Actin-related protein 8 (Arp8), Drosophila melanogaster [Q9VX09]

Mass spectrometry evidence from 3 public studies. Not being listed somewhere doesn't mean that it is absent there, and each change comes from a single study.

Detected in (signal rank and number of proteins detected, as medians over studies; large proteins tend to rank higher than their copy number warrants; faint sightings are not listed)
prepupa [rank 4200 of 6900 (1 study)]

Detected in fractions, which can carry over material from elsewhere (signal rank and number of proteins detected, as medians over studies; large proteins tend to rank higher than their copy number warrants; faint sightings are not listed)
embryo, nuclear matrix [rank 300 of 1300 (1 study)]

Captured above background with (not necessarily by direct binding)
nuclear extracts of Drosophila S2 cells | hangover-GFP anti-GFP IP vs untagged control anti-GFP IP | quantified only in hangover-GFP IP (n=3)